== Mus musculus Rassf6 – Ras association domain-containing protein 6 [Q80UQ2] ==

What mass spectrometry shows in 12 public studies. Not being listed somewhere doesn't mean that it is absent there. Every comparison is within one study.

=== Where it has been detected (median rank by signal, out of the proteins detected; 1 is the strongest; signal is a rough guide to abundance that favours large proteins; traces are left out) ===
- Paneth cells (Mus musculus with Salmonella enterica)	no. 2600 of 4600 (1 study)
- Hepa 1-6 cells	no. 3500 of 7800 (1 study)
- Paneth cells	no. 2800 of 4600 (1 study)
- kidney	no. 4000 of 6800 (1 study)
- kidney tubules	no. 4100 of 6600 (1 study)
- LM3 cells	no. 3800 of 5800 (1 study)
- colon epithelial cells	no. 4300 of 6800 (1 study)
- colon	no. 5500 of 9400 (2 studies, 4900 to 6200)

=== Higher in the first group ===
- TLR9 ligand added vs none, in wild-type B cells stimulated with anti-IgM and anti-CD40 [splenic CD23+ B cells from mice, purified and stimulated in vitro]: 3.3-fold (n=4)
- TLR9 ligand added vs none, in Rock1 knockout B cells stimulated with anti-IgM and anti-CD40 [splenic CD23+ B cells from mice, purified and stimulated in vitro]: 4.3-fold (n=4)
- 4 weeks vs 1 week of age [kidney of C57BL/6J mice]: 1.5-fold (n=10)

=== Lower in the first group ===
- wild-type C. rodentium-attached cells (6 dpi) vs uninfected [EpCAM+ colonic epithelial cells sorted from distal colon of C57BL/6 mice]: 1.6-fold (n=3)
- CRM12 C. rodentium-attached cells (6 dpi) vs uninfected [EpCAM+ colonic epithelial cells sorted from distal colon of C57BL/6 mice]: 1.5-fold (n=3)

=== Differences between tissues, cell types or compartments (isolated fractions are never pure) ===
- Lgr5-high cells vs Lgr5-low cells [Mus musculus]: 2.1-fold lower (n=12)